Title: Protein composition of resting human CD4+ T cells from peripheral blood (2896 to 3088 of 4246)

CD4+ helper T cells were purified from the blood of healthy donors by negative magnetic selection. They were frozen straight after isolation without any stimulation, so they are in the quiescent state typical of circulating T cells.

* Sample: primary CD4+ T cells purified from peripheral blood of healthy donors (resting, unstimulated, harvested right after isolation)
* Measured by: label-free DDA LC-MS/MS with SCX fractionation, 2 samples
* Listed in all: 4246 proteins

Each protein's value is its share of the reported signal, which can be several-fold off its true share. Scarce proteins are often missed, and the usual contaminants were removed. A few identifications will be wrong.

* RCAN3_HUMANCalcipressin-3 (Calcipressin-3)  6.7 ppm
* KCD12_HUMANBTB/POZdomain-containingprote (BTB/POZ domain-containing protein KCTD12)  6.7 ppm
* BI1_HUMANBaxinhibitor1 (Bax inhibitor 1)  6.7 ppm
* RM44_HUMAN39SribosomalproteinL44 (39S ribosomal protein L44, mitochondrial)  6.7 ppm
* STAU1_HUMANDouble-strandedRNA-bindingpro (Double-stranded RNA-binding protein Staufen homolog 1)  6.7 ppm, seen in 1 of 2
* DYL1_HUMANDyneinlightchain1 (Dynein light chain 1, cytoplasmic)  6.7 ppm
* RM19_HUMAN39SribosomalproteinL19 (39S ribosomal protein L19, mitochondrial)  6.7 ppm
* BAG3_HUMANBAGfamilymolecularchaperonereg (BAG family molecular chaperone regulator 3)  6.7 ppm
* SMC5_HUMANStructuralmaintenanceofchromos (Structural maintenance of chromosomes protein 5)  6.7 ppm, seen in 1 of 2
* MIC26_HUMANMICOScomplexsubunitMIC26 (MICOS complex subunit MIC26)  6.6 ppm
* DHX16_HUMANPre-mRNA-splicingfactorATP-de (Pre-mRNA-splicing factor ATP-dependent RNA helicase DHX16)  6.6 ppm
* LRC8C_HUMANVolume-regulatedanionchannels (Volume-regulated anion channel subunit LRRC8C)  6.6 ppm
* RAMACL (RNA guanine-N7 methyltransferase-activating subunit-like protein)  6.6 ppm, seen in 1 of 2
* CWC22_HUMANPre-mRNA-splicingfactorCWC22h (Pre-mRNA-splicing factor CWC22 homolog)  6.6 ppm
* TPK1_HUMANThiaminpyrophosphokinase1 (Thiamin pyrophosphokinase 1)  6.6 ppm
* FUCO_HUMANTissuealpha-L-fucosidase (Tissue alpha-L-fucosidase)  6.6 ppm
* VP33A_HUMANVacuolarproteinsorting-associ (Vacuolar protein sorting-associated protein 33A)  6.6 ppm
* ORN_HUMANOligoribonuclease (Oligoribonuclease, mitochondrial)  6.6 ppm
* NUB1_HUMANNEDD8ultimatebuster1 (NEDD8 ultimate buster 1)  6.6 ppm
* FMR1_HUMANSynapticfunctionalregulatorFMR (Synaptic functional regulator FMR1)  6.6 ppm
* SYHM_HUMANProbablehistidine--tRNAligase (Probable histidine--tRNA ligase, mitochondrial)  6.6 ppm
* GSK3B_HUMANGlycogensynthasekinase-3beta (Glycogen synthase kinase-3 beta)  6.5 ppm
* CARM1_HUMANHistone-argininemethyltransfe (Histone-arginine methyltransferase CARM1)  6.5 ppm
* RB6I2_HUMANELKS/Rab6-interacting/CASTfam (ELKS/Rab6-interacting/CAST family member 1)  6.5 ppm, seen in 1 of 2
* RM41_HUMAN39SribosomalproteinL41 (39S ribosomal protein L41, mitochondrial)  6.5 ppm, seen in 1 of 2
* TRI38_HUMANE3ubiquitin-proteinligaseTRIM (E3 ubiquitin-protein ligase TRIM38)  6.5 ppm
* FAD1_HUMANFADsynthase (FAD synthase)  6.5 ppm
* EDC3_HUMANEnhancerofmRNA-decappingprotei (Enhancer of mRNA-decapping protein 3)  6.5 ppm
* VAC14_HUMANProteinVAC14homolog (Protein VAC14 homolog)  6.5 ppm
* FCF1_HUMANrRNA-processingproteinFCF1homo (rRNA-processing protein FCF1 homolog)  6.5 ppm
* FCHO1_HUMANF-BARdomainonlyprotein1 (F-BAR domain only protein 1)  6.5 ppm
* PXL2B_HUMANProstamide/prostaglandinFsynt (Prostamide/prostaglandin F synthase)  6.5 ppm
* T2EA_HUMANGeneraltranscriptionfactorIIEs (General transcription factor IIE subunit 1)  6.4 ppm
* P2RY8_HUMANP2Ypurinoceptor8 (P2Y purinoceptor 8)  6.4 ppm
* CLYBL_HUMANCitramalyl-CoAlyase (Citramalyl-CoA lyase, mitochondrial)  6.4 ppm
* ZN276_HUMANZincfingerprotein276 (Zinc finger protein 276)  6.4 ppm
* Striatin-4  6.4 ppm
* INT13_HUMANIntegratorcomplexsubunit13 (Integrator complex subunit 13)  6.4 ppm
* PEPL1_HUMANProbableaminopeptidaseNPEPL1 (Probable aminopeptidase NPEPL1)  6.4 ppm
* COX7B_HUMANCytochromecoxidasesubunit7B (Cytochrome c oxidase subunit 7B, mitochondrial)  6.4 ppm, seen in 1 of 2
* ARI2_HUMANE3ubiquitin-proteinligaseARIH2 (E3 ubiquitin-protein ligase ARIH2)  6.4 ppm
* TXLNA_HUMANAlpha-taxilin (Alpha-taxilin)  6.4 ppm
* SSU72_HUMANRNApolymeraseIIsubunitAC-term (RNA polymerase II subunit A C-terminal domain phosphatase SSU72)  6.4 ppm
* RM24_HUMAN39SribosomalproteinL24 (39S ribosomal protein L24, mitochondrial)  6.4 ppm
* AATF_HUMANProteinAATF (Protein AATF)  6.4 ppm
* RT17_HUMAN28SribosomalproteinS17 (28S ribosomal protein S17, mitochondrial)  6.4 ppm
* MBOA7_HUMANLysophospholipidacyltransfera (Lysophospholipid acyltransferase 7)  6.4 ppm
* PRCC_HUMANProline-richproteinPRCC (Proline-rich protein PRCC)  6.3 ppm
* SGTA_HUMANSmallglutamine-richtetratricop (Small glutamine-rich tetratricopeptide repeat-containing protein alpha)  6.3 ppm
* SURF6_HUMANSurfeitlocusprotein6 (Surfeit locus protein 6)  6.3 ppm
* RM13_HUMAN39SribosomalproteinL13 (39S ribosomal protein L13, mitochondrial)  6.3 ppm
* RM49_HUMAN39SribosomalproteinL49 (39S ribosomal protein L49, mitochondrial)  6.3 ppm
* LZTL1_HUMANLeucinezippertranscriptionfac (Leucine zipper transcription factor-like protein 1)  6.3 ppm
* ZMY11_HUMANZincfingerMYNDdomain-containi (Zinc finger MYND domain-containing protein 11)  6.3 ppm
* GPN1_HUMANGPN-loopGTPase1 (GPN-loop GTPase 1)  6.3 ppm
* RIF1_HUMANTelomere-associatedproteinRIF1 (Telomere-associated protein RIF1)  6.3 ppm
* NOP16_HUMANNucleolarprotein16 (Nucleolar protein 16)  6.3 ppm
* PEA15_HUMANAstrocyticphosphoproteinPEA-1 (Astrocytic phosphoprotein PEA-15)  6.3 ppm, seen in 1 of 2
* RELB_HUMANTranscriptionfactorRelB (Transcription factor RelB)  6.3 ppm
* ABR_HUMANActivebreakpointclusterregion-r (Active breakpoint cluster region-related protein)  6.3 ppm
* IKBA_HUMANNF-kappa-Binhibitoralpha (NF-kappa-B inhibitor alpha)  6.3 ppm
* TSN14_HUMANTetraspanin-14 (Tetraspanin-14)  6.3 ppm
* LAMP2_HUMANLysosome-associatedmembranegl (Lysosome-associated membrane glycoprotein 2)  6.3 ppm, seen in 1 of 2
* TASOR_HUMANProteinTASOR (Protein TASOR)  6.3 ppm
* RALB_HUMANRas-relatedproteinRal-B (Ras-related protein Ral-B)  6.3 ppm
* INO1_HUMANInositol-3-phosphatesynthase1 (Inositol-3-phosphate synthase 1)  6.3 ppm
* R113A_HUMANE3ubiquitin-proteinligaseRNF1 (E3 ubiquitin-protein ligase RNF113A)  6.2 ppm
* TP53B_HUMANTP53-bindingprotein1 (TP53-binding protein 1)  6.2 ppm
* SREK1_HUMANSplicingregulatoryglutamine/l (Splicing regulatory glutamine/lysine-rich protein 1)  6.2 ppm
* P5CR2_HUMANPyrroline-5-carboxylatereduct (Pyrroline-5-carboxylate reductase 2)  6.2 ppm
* NBEL2_HUMANNeurobeachin-likeprotein2 (Neurobeachin-like protein 2)  6.2 ppm
* RM04_HUMAN39SribosomalproteinL4 (39S ribosomal protein L4, mitochondrial)  6.2 ppm
* RBM5_HUMANRNA-bindingprotein5 (RNA-binding protein 5)  6.2 ppm
* RMC1_HUMANRegulatorofMON1-CCZ1complex (Regulator of MON1-CCZ1 complex)  6.2 ppm
* REN3B_HUMANRegulatorofnonsensetranscript (Regulator of nonsense transcripts 3B)  6.2 ppm
* AAMP_HUMANAngio-associatedmigratorycellp (Angio-associated migratory cell protein)  6.2 ppm
* NOL11_HUMANNucleolarprotein11 (Nucleolar protein 11)  6.1 ppm
* RB12B_HUMANRNA-bindingprotein12B (RNA-binding protein 12B)  6.1 ppm
* MPC2_HUMANMitochondrialpyruvatecarrier2 (Mitochondrial pyruvate carrier 2)  6.1 ppm
* RM14_HUMAN39SribosomalproteinL14 (39S ribosomal protein L14, mitochondrial)  6.1 ppm
* Syndetin  6.1 ppm
* TOE1_HUMANTargetofEGR1protein1 (Target of EGR1 protein 1)  6.1 ppm, seen in 1 of 2
* RFC1_HUMANReplicationfactorCsubunit1 (Replication factor C subunit 1)  6.1 ppm
* JAK3_HUMANTyrosine-proteinkinaseJAK3 (Tyrosine-protein kinase JAK3)  6.1 ppm
* ACSL4_HUMANLong-chain-fatty-acid--CoAlig (Long-chain-fatty-acid--CoA ligase 4)  6.1 ppm
* NFAC1_HUMANNuclearfactorofactivatedT-cel (Nuclear factor of activated T-cells, cytoplasmic 1)  6.1 ppm
* MVD1_HUMANDiphosphomevalonatedecarboxyla (Diphosphomevalonate decarboxylase)  6 ppm
* CYTIP_HUMANCytohesin-interactingprotein (Cytohesin-interacting protein)  6 ppm
* Nurim  6 ppm, seen in 1 of 2
* RRP8_HUMANRibosomalRNA-processingprotein (Ribosomal RNA-processing protein 8)  6 ppm
* Dysbindin  6 ppm
* SPS2_HUMANSelenide (Selenide, water dikinase 2)  6 ppm
* EI2BE_HUMANTranslationinitiationfactoreI (Translation initiation factor eIF-2B subunit epsilon)  6 ppm
* NUD19_HUMANNucleosidediphosphate-linkedm (Nucleoside diphosphate-linked moiety X motif 19)  6 ppm, seen in 1 of 2
* ARI1B_HUMANAT-richinteractivedomain-cont (AT-rich interactive domain-containing protein 1B)  6 ppm
* GNA1_HUMANGlucosamine6-phosphateN-acetyl (Glucosamine 6-phosphate N-acetyltransferase)  6 ppm
* G6PE_HUMANGDH/6PGLendoplasmicbifunctiona (GDH/6PGL endoplasmic bifunctional protein)  6 ppm
* VP26C_HUMANVacuolarproteinsorting-associ (Vacuolar protein sorting-associated protein 26C)  5.9 ppm
* SHOC2_HUMANLeucine-richrepeatproteinSHOC (Leucine-rich repeat protein SHOC-2)  5.9 ppm
* RRAGC_HUMANRas-relatedGTP-bindingprotein (Ras-related GTP-binding protein C)  5.9 ppm
* TBCC_HUMANTubulin-specificchaperoneC (Tubulin-specific chaperone C)  5.9 ppm
* TAM41_HUMANPhosphatidatecytidylyltransfe (Phosphatidate cytidylyltransferase, mitochondrial)  5.9 ppm
* GIPC1_HUMANPDZdomain-containingproteinGI (PDZ domain-containing protein GIPC1)  5.9 ppm, seen in 1 of 2
* CNO6L_HUMANCCR4-NOTtranscriptioncomplexs (CCR4-NOT transcription complex subunit 6-like)  5.9 ppm
* UFSP2_HUMANUfm1-specificprotease2 (Ufm1-specific protease 2)  5.9 ppm
* COPG2_HUMANCoatomersubunitgamma-2 (Coatomer subunit gamma-2)  5.9 ppm
* TBC17_HUMANTBC1domainfamilymember17 (TBC1 domain family member 17)  5.9 ppm
* SYAP1_HUMANSynapse-associatedprotein1 (Synapse-associated protein 1)  5.9 ppm
* CRIPT_HUMANCysteine-richPDZ-bindingprote (Cysteine-rich PDZ-binding protein)  5.9 ppm
* ARI4B_HUMANAT-richinteractivedomain-cont (AT-rich interactive domain-containing protein 4B)  5.9 ppm
* EMC1_HUMANERmembraneproteincomplexsubuni (ER membrane protein complex subunit 1)  5.9 ppm
* IL7RA_HUMANInterleukin-7receptorsubunita (Interleukin-7 receptor subunit alpha)  5.8 ppm
* CD28_HUMANT-cell-specificsurfaceglycopro (T-cell-specific surface glycoprotein CD28)  5.8 ppm
* SP1_HUMANTranscriptionfactorSp1 (Transcription factor Sp1)  5.8 ppm
* BL1S2_HUMANBiogenesisoflysosome-relatedo (Biogenesis of lysosome-related organelles complex 1 subunit 2)  5.8 ppm, seen in 1 of 2
* RM38_HUMAN39SribosomalproteinL38 (39S ribosomal protein L38, mitochondrial)  5.8 ppm
* GPKOW_HUMANG-patchdomainandKOWmotifs-con (G-patch domain and KOW motifs-containing protein)  5.8 ppm
* MPRI_HUMANCation-independentmannose-6-ph (Cation-independent mannose-6-phosphate receptor)  5.8 ppm
* RUS1_HUMANRUS1familyproteinC16orf58 (RUS1 family protein C16orf58)  5.8 ppm
* ZN574_HUMANZincfingerprotein574 (Zinc finger protein 574)  5.8 ppm
* INT9_HUMANIntegratorcomplexsubunit9 (Integrator complex subunit 9)  5.8 ppm
* VPS45_HUMANVacuolarproteinsorting-associ (Vacuolar protein sorting-associated protein 45)  5.8 ppm
* SMC1B_HUMANStructuralmaintenanceofchromo (Structural maintenance of chromosomes protein 1B)  5.8 ppm, seen in 1 of 2
* HIP1R_HUMANHuntingtin-interactingprotein (Huntingtin-interacting protein 1-related protein)  5.8 ppm
* CAR19_HUMANCaspaserecruitmentdomain-cont (Caspase recruitment domain-containing protein 19)  5.7 ppm, seen in 1 of 2
* SMAP1_HUMANStromalmembrane-associatedpro (Stromal membrane-associated protein 1)  5.7 ppm
* ELP2_HUMANElongatorcomplexprotein2 (Elongator complex protein 2)  5.7 ppm
* ARAF_HUMANSerine/threonine-proteinkinase (Serine/threonine-protein kinase A-Raf)  5.7 ppm
* TBCD_HUMANTubulin-specificchaperoneD (Tubulin-specific chaperone D)  5.7 ppm
* WDFY1_HUMANWDrepeatandFYVEdomain-contain (WD repeat and FYVE domain-containing protein 1)  5.7 ppm
* LARP7_HUMANLa-relatedprotein7 (La-related protein 7)  5.7 ppm
* GGACT_HUMANGamma-glutamylaminecyclotrans (Gamma-glutamylaminecyclotransferase)  5.7 ppm
* FOXO1_HUMANForkheadboxproteinO1 (Forkhead box protein O1)  5.7 ppm
* RABE1_HUMANRabGTPase-bindingeffectorprot (Rab GTPase-binding effector protein 1)  5.7 ppm
* ELP3_HUMANElongatorcomplexprotein3 (Elongator complex protein 3)  5.7 ppm
* TCF20_HUMANTranscriptionfactor20 (Transcription factor 20)  5.7 ppm
* VP33B_HUMANVacuolarproteinsorting-associ (Vacuolar protein sorting-associated protein 33B)  5.7 ppm, seen in 1 of 2
* INT1_HUMANIntegratorcomplexsubunit1 (Integrator complex subunit 1)  5.7 ppm
* UBP3_HUMANUbiquitincarboxyl-terminalhydr (Ubiquitin carboxyl-terminal hydrolase 3)  5.7 ppm
* CI114_HUMANPutativemethyltransferaseC9or (Putative methyltransferase C9orf114)  5.6 ppm
* GCP3_HUMANGamma-tubulincomplexcomponent3 (Gamma-tubulin complex component 3)  5.6 ppm
* MIA2_HUMANMelanomainhibitoryactivityprot (Melanoma inhibitory activity protein 2)  5.6 ppm
* TRPV2_HUMANTransientreceptorpotentialcat (Transient receptor potential cation channel subfamily V member 2)  5.6 ppm
* UTP6_HUMANU3smallnucleolarRNA-associated (U3 small nucleolar RNA-associated protein 6 homolog)  5.6 ppm, seen in 1 of 2
* ANKH1_HUMANAnkyrinrepeatandKHdomain-cont (Ankyrin repeat and KH domain-containing protein 1)  5.6 ppm, seen in 1 of 2
* SYYM_HUMANTyrosine--tRNAligase (Tyrosine--tRNA ligase, mitochondrial)  5.6 ppm
* ARF4_HUMANADP-ribosylationfactor4 (ADP-ribosylation factor 4)  5.6 ppm, seen in 1 of 2
* ITSN2_HUMANIntersectin-2 (Intersectin-2)  5.6 ppm
* Galectin-8  5.6 ppm
* S30BP_HUMANSAP30-bindingprotein (SAP30-binding protein)  5.6 ppm
* ZC3HE_HUMANZincfingerCCCHdomain-containi (Zinc finger CCCH domain-containing protein 14)  5.6 ppm
* MBP_HUMANMyelinbasicprotein (Myelin basic protein)  5.6 ppm
* CMPK2_HUMANUMP-CMPkinase2 (UMP-CMP kinase 2, mitochondrial)  5.6 ppm
* CTSL2_HUMANCTDsmallphosphatase-likeprote (CTD small phosphatase-like protein 2)  5.6 ppm
* E41L2_HUMANBand4.1-likeprotein2 (Band 4.1-like protein 2)  5.6 ppm
* ARC1A_HUMANActin-relatedprotein2/3comple (Actin-related protein 2/3 complex subunit 1A)  5.6 ppm, seen in 1 of 2
* WDR26_HUMANWDrepeat-containingprotein26 (WD repeat-containing protein 26)  5.5 ppm
* PAR12_HUMANProteinmono-ADP-ribosyltransf (Protein mono-ADP-ribosyltransferase PARP12)  5.5 ppm
* RIOX1_HUMANRibosomaloxygenase1 (Ribosomal oxygenase 1)  5.5 ppm
* Mitofusin-2  5.5 ppm
* DERPC_HUMANDecreasedexpressioninrenaland (Decreased expression in renal and prostate cancer protein)  5.5 ppm
* EXOC3_HUMANExocystcomplexcomponent3 (Exocyst complex component 3)  5.5 ppm
* ZBT7A_HUMANZincfingerandBTBdomain-contai (Zinc finger and BTB domain-containing protein 7A)  5.5 ppm
* LPP_HUMANLipoma-preferredpartner (Lipoma-preferred partner)  5.5 ppm
* EIF2D_HUMANEukaryotictranslationinitiati (Eukaryotic translation initiation factor 2D)  5.5 ppm
* NADE_HUMANGlutamine-dependentNAD(+)synth (Glutamine-dependent NAD(+) synthetase)  5.5 ppm
* ITPR1_HUMANInositol1 (Inositol 1,4,5-trisphosphate receptor type 1)  5.5 ppm
* SPAG7_HUMANSperm-associatedantigen7 (Sperm-associated antigen 7)  5.5 ppm
* CNOT2_HUMANCCR4-NOTtranscriptioncomplexs (CCR4-NOT transcription complex subunit 2)  5.5 ppm
* Glucokinase  5.5 ppm, seen in 1 of 2
* SNP29_HUMANSynaptosomal-associatedprotei (Synaptosomal-associated protein 29)  5.5 ppm
* BCL9L_HUMANB-cellCLL/lymphoma9-likeprote (B-cell CLL/lymphoma 9-like protein)  5.4 ppm
* NCEH1_HUMANNeutralcholesterolesterhydrol (Neutral cholesterol ester hydrolase 1)  5.4 ppm
* TYDP1_HUMANTyrosyl-DNAphosphodiesterase1 (Tyrosyl-DNA phosphodiesterase 1)  5.4 ppm
* USF2_HUMANUpstreamstimulatoryfactor2 (Upstream stimulatory factor 2)  5.4 ppm
* PCYXL_HUMANPrenylcysteineoxidase-like (Prenylcysteine oxidase-like)  5.4 ppm
* SORL_HUMANSortilin-relatedreceptor (Sortilin-related receptor)  5.4 ppm
* Peregrin  5.4 ppm
* BACH_HUMANCytosolicacylcoenzymeAthioeste (Cytosolic acyl coenzyme A thioester hydrolase)  5.4 ppm
* CDK9_HUMANCyclin-dependentkinase9 (Cyclin-dependent kinase 9)  5.4 ppm
* P121C_HUMANNuclearenvelopeporemembranepr (Nuclear envelope pore membrane protein POM 121C)  5.4 ppm
* ZNT7_HUMANZinctransporter7 (Zinc transporter 7)  5.4 ppm
* RRAGB_HUMANRas-relatedGTP-bindingprotein (Ras-related GTP-binding protein B)  5.4 ppm
* PTN2_HUMANTyrosine-proteinphosphatasenon (Tyrosine-protein phosphatase non-receptor type 2)  5.4 ppm
* HEBP1_HUMANHeme-bindingprotein1 (Heme-binding protein 1)  5.4 ppm
* RM11_HUMAN39SribosomalproteinL11 (39S ribosomal protein L11, mitochondrial)  5.4 ppm
* Vinexin  5.4 ppm, seen in 1 of 2
* SBNO1_HUMANProteinstrawberrynotchhomolog (Protein strawberry notch homolog 1)  5.3 ppm
* COA6_HUMANCytochromecoxidaseassemblyfact (Cytochrome c oxidase assembly factor 6 homolog)  5.3 ppm
* MED23_HUMANMediatorofRNApolymeraseIItran (Mediator of RNA polymerase II transcription subunit 23)  5.3 ppm
* ZNF24_HUMANZincfingerprotein24 (Zinc finger protein 24)  5.3 ppm
* M4K2_HUMANMitogen-activatedproteinkinase (Mitogen-activated protein kinase kinase kinase kinase 2)  5.3 ppm
* DYR1A_HUMANDualspecificitytyrosine-phosp (Dual specificity tyrosine-phosphorylation-regulated kinase 1A)  5.3 ppm